Title: Posterior versus anterior presomitic mesoderm proteins in E10.5 mouse embryo tails

This comparison sets the posterior presomitic mesoderm, next to the tailbud, against the anterior presomitic mesoderm, both cut from E10.5 mouse embryo tails. Wnt and FGF signalling are high at the posterior end and fall towards the anterior. Retinoic acid rises in the opposite direction, and somite boundaries are specified at the anterior end.

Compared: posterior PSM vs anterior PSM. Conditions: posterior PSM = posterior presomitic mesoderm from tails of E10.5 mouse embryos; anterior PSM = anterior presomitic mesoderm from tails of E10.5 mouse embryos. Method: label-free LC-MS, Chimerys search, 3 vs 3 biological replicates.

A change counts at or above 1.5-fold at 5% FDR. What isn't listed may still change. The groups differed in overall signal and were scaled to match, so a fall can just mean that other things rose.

Of 7225 proteins tested, 32 were higher and 12 lower in “posterior PSM” than in “anterior PSM”.

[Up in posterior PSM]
• B4gat1, Beta-1,4-glucuronyltransferase 1 [18-fold, 3/3 agree]
• Evx1, Homeobox even-skipped homolog protein 1 [7.6-fold, 3/3 agree]
• Dusp4, Dual specificity protein phosphatase 4 [7.3-fold, 3/3 agree]
• Cyp26a1, Cytochrome P450 26A1 [7.2-fold, 3/3 agree]
• Tbxt, T-box transcription factor T [6.3-fold, 3/3 agree]
• Smtnl2, Smoothelin-like protein 2 [5-fold, 3/3 agree]
• Robo2, ROBO2 isoform a [4.7-fold, 3/3 agree]
• Slc20a2, Sodium-dependent phosphate transporter 2 [4.5-fold, 3/3 agree]
• Wnt3a, Protein Wnt-3a [4.5-fold, 3/3 agree]
• Irs2, Insulin receptor substrate 2 [3.4-fold, 3/3 agree]
• A2m, Alpha-2-macroglobulin-P [3.3-fold, 3/3 agree]
• Amot, Angiomotin [3.2-fold, 3/3 agree]
• Lmo2, Rhombotin-2 [3.2-fold, 3/3 agree]
• Cdx2, Homeobox protein CDX-2 [3.1-fold, 3/3 agree]
• Fbln2, Fibulin-2 [2.5-fold, 3/3 agree]
• Ap5m1, AP-5 complex subunit mu-1 [2.4-fold, 3/3 agree]
• Ccs, Copper chaperone for superoxide dismutase [2.3-fold, 3/3 agree]
• Greb1, Protein GREB1 [2.3-fold, 3/3 agree]
• Sfn, 14-3-3 protein sigma [2.3-fold, 3/3 agree]
• Unk, RING finger protein unkempt homolog [2.2-fold, 3/3 agree]
• Slc2a3, Solute carrier family 2, facilitated glucose transporter member 3 [2.2-fold, 3/3 agree]
• Htra1, Serine protease HTRA1 [2.2-fold, 3/3 agree]
• Hoxc10, Homeobox protein Hox-C10 [2.2-fold, 3/3 agree]
• Sumo2, Small ubiquitin-related modifier 2 [1.9-fold, 3/3 agree]
• Acot7, Cytosolic acyl coenzyme A thioester hydrolase [1.8-fold, 3/3 agree]
• Apoa1, Apolipoprotein A-I [1.8-fold, 3/3 agree]
• Eno3, Beta-enolase [1.6-fold, 3/3 agree]
• Pitrm1, Presequence protease, mitochondrial [1.6-fold, 3/3 agree]
• Aldoa, Fructose-bisphosphate aldolase [1.6-fold, 3/3 agree]
• Ezr, Ezrin [1.6-fold, 3/3 agree]
• Afp, Alpha-fetoprotein [1.6-fold, 3/3 agree]
• Fras1, Extracellular matrix organizing protein FRAS1 [1.6-fold, 3/3 agree]

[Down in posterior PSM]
• Meis1, Homeobox protein Meis1 [13-fold, 2/2 agree]
• Foxc2, Forkhead box protein C2 [11-fold, 3/3 agree]
• Pdzrn3, E3 ubiquitin-protein ligase PDZRN3 [10-fold, 2/2 agree]
• Pcdh8, Protocadherin-8 [8.1-fold, 3/3 agree]
• Lama4, Laminin subunit alpha-4 [7.7-fold, 3/3 agree]
• Fam133b, Protein FAM133B [4.2-fold, 3/3 agree]
• Greb1l, GREB1-like protein [3.6-fold, 3/3 agree]
• Fbn2, Fibrillin-2 [3.3-fold, 3/3 agree]
• Smarcd3, SWI/SNF-related matrix-associated actin-dependent regulator of chromatin subfamily D member 3 [3-fold, 3/3 agree]
• Rnf213, E3 ubiquitin-protein ligase RNF213 [2.7-fold, 3/3 agree]
• Fzd7, Fzd7 protein [2.1-fold, 3/3 agree]
• Crabp1, Cellular retinoic acid-binding protein 1 [2-fold, 3/3 agree]

Proteins higher in the posterior region include Wnt3a, Tbxt, Cdx2, Evx1 and Cyp26a1, which fits the high-Wnt, retinoic-acid-clearing tailbud environment. Proteins higher anteriorly include Meis1, Foxc2 and Pcdh8 (paraxial protocadherin), a marker of the anterior presomitic mesoderm. Apolipoprotein A-I and alpha-2-macroglobulin may partly reflect blood plasma in the dissected tissue.